== EF-hand domain-containing protein (RCN1), Felis catus ==

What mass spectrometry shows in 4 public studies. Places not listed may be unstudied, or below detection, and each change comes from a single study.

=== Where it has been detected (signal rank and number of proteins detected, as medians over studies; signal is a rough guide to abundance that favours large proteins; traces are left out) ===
  connective tissue; no. 380 of 1800 (1 study)
  heart; no. 300 of 530 (1 study)
  oocytes; no. 910 of 3200 (1 study)
  renal medulla; no. 850 of 2400 (1 study)
  renal cortex; no. 1000 of 2600 (1 study)